Title: Ras-related GTP-binding protein D (RRAGD) in Homo sapiens [Q9NQL2]

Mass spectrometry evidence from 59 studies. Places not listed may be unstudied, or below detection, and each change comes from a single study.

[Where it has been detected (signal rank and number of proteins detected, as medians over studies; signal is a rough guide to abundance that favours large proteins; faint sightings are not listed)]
• fibroblasts (Homo sapiens with Human betaherpesvirus 5); rank 1600 of 6900 (1 study)
• coronary artery smooth muscle cells; rank 1400 of 3400 (1 study)
• left ventricle myocardium; rank 1300 of 2800 (1 study)
• BE(2)-C cells; rank 2400 of 7400 (1 study)
• iPSC-derived midbrain progenitor cells; rank 2300 of 6700 (1 study)
• NCI-H660 cells; rank 3000 of 9500 (1 study)
• HT-29 cells; rank 3000 of 9400 (2 studies, 2900 to 3200)
• trophectoderm-like cells; rank 3000 of 8600 (1 study)
• induced neurons; rank 2800 of 7600 (1 study)
• MV4-11 cells; rank 3200 of 8400 (2 studies, 2600 to 3800)
• HFFF-TERT fibroblasts (Homo sapiens with Human betaherpesvirus 5); rank 3300 of 7800 (1 study)
• perirhinal cortex; rank 2700 of 4900 (1 study)
• iPSC-derived podocytes; rank 2300 of 3400 (1 study)
• SeAx cells; rank 2300 of 3500 (1 study)
• heart; rank 2600 of 4200 (1 study)
• differentiated neural progenitor cells; rank 3100 of 5900 (1 study)
• HepG2 cells; rank 3100 of 5800 (3 studies, 2500 to 3400)
• SH-SY5Y cells; rank 4000 of 8700 (5 studies, 2100 to 5800)
• monocyte-derived macrophages; rank 2900 of 4300 (1 study)
• liver; rank 3400 of 6200 (2 studies, 3200 to 3700)
• A549 cells; rank 3800 of 7500 (3 studies, 3000 to 4400)
• induced pluripotent stem cells; rank 3900 of 7800 (3 studies, 3200 to 6700)
• pancreatic neuroendocrine neoplasm; rank 3800 of 7000 (1 study)
• renal proximal tubular epithelial cells; rank 3700 of 6400 (1 study)
• tumor; rank 3700 of 6200 (1 study)
• HFFF-TERT fibroblasts (Homo sapiens with human cytomegalovirus); rank 3700 of 5800 (1 study)
• renal proximal tubular epithelial cells (Homo sapiens with BK polyomavirus); rank 3900 of 6400 (1 study)
• iPSC-derived cardiomyocytes; rank 4000 of 6500 (1 study)
• LGG275 astrocytoma cells; rank 3600 of 5300 (1 study)
• heart left ventricle; rank 4100 of 6800 (2 studies, 3400 to 4900)
• SK-N-BE(2) cells; rank 4400 of 7600 (1 study)
• retinal pigment epithelium; rank 4300 of 7100 (1 study)
• KCNR cells; rank 5000 of 8700 (1 study)
• MCF-7 cells; rank 4800 of 7400 (1 study)
• PC-3 cells; rank 5300 of 9000 (1 study)
• MAST109 cells; rank 5200 of 8700 (1 study)
• HEK293 cells; rank 5000 of 8200 (2 studies, 4400 to 5700)
• Mast97 cells; rank 5300 of 8700 (1 study)
• Flp-In T-REx 293 cells; rank 5200 of 8300 (1 study)
• iPSC-derived retinal pigment epithelium; rank 5100 of 7600 (1 study)
• SEM cells; rank 5300 of 8100 (1 study)
• iPSC-derived macrophages; rank 5900 of 9100 (1 study)
• Merkel cell carcinoma xenograft tumor (Homo sapiens with Mus musculus); rank 7000 of 11000 (1 study)

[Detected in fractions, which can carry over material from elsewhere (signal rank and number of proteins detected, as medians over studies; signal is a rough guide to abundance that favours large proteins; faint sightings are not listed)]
• K562 cells, lysosomes; rank 670 of 3700 (1 study)

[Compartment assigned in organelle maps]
• cytosol; NCI-H2009 cells

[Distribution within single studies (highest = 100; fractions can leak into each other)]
• pleura cancer cell lines 100, central nervous system cancer cell lines 76, kidney cancer cell lines 73, skin cancer cell lines 69, down to autonomic ganglia cancer cell lines 44
• MDA-MB-157 cells 100, BT-20 cells 96, SUM149PT cells 83, HCC1143 cells 73, down to T47D cells 32
• HCC2157 cells 100, HCC1599 cells 87, MDA-MB-468 cells 63, MDA-MB-231 cells 58, down to HCC1937 cells 31
• COG-LL-394h cells 100, COG-LL-319h cells 93, NALM-6 cells 92, Kasumi-10 cells 88, down to TALL-104 cells 24
• MOLM-16 cells 100, K562 cells 62, NOMO-1 cells 42
• fractions of HEK293T cells: microsomes 100, whole 70, SEC61b-positive ER membrane vesicles 56

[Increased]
• 22Rv1 prostate cancer cells vs benign RWPE-1 cells, both in MEM — human 22Rv1 prostate cancer cells vs human RWPE-1 benign prostate epithelial cells — quantified only in 22Rv1 (n=3)
• gefitinib-resistant HCC827/GR vs parental HCC827 — human HCC827 lung adenocarcinoma cells — 2.9x (n=3)
• day 7 of neuronal induction vs undifferentiated iPSCs — human iPSC-derived cells carrying doxycycline-inducible NGN2, cultured feeder-free — 2x (n=3)
• day 14 of neuronal induction vs undifferentiated iPSCs — human iPSC-derived cells carrying doxycycline-inducible NGN2, cultured feeder-free — 2.3x (n=3)
• MYLIP knockdown vs non-targeting control — lysosomes isolated by Lyso-IP from human K562 CRISPRi cells (total lysosomal extract) — 1.6x (n=3)
• day 3 vs day 0 of neuronal induction, 2D culture — human ReNcell neural stem cells differentiated into neurons — 1.9x (n=2)
• day 8 vs day 0 of neuronal induction, 2D culture — human ReNcell neural stem cells differentiated into neurons — 2.5x (n=2)
• day 18 vs day 0 of neuronal induction, 2D culture — human ReNcell neural stem cells differentiated into neurons — 3.3x (n=2)
• day 3 vs day 0 of neuronal induction, 3D culture — human ReNcell neural stem cells differentiated into neurons — 2.6x (n=2); this study has 2 more such comparisons
• FT671 vs DMSO, undifferentiated — human SH-SY5Y neuroblastoma cells — 1.9x (n=3)
• differentiation for 10 days vs undifferentiated, wild type — human SH-SY5Y neuroblastoma cells — quantified only in WT differentiated 10 (n=3)

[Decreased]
• EBV infection (2 days) vs uninfected — primary B cells isolated from human peripheral blood and cultured — 1.5x (n=3)
• ATP6V1E1 knockdown vs non-targeting control — lysosomes isolated by Lyso-IP from human K562 CRISPRi cells (total lysosomal extract) — 2.3x (n=3)
• compound T (48 h) vs DMSO — human NCI-H660 cells — 2x (n=3)
• EZH2 inhibitor vs DMSO — human OCI-Ly18 diffuse large B cell lymphoma cells — quantified only in DMSO (n=4)
• 48 h after enzymatic dissociation vs undissociated monolayer — human induced pluripotent stem cell-derived retinal pigment epithelium monolayers — 1.4x (n=3)
• SW620 vs SW480 cells — human SW620 colorectal adenocarcinoma cells vs human SW480 colorectal adenocarcinoma cells — 1.3x (n=3)

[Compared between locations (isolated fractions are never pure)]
• microsomes vs cell lysate — human HEK293T cells expressing cleavable epitope-tagged SEC61b — 1.3x higher (n=3)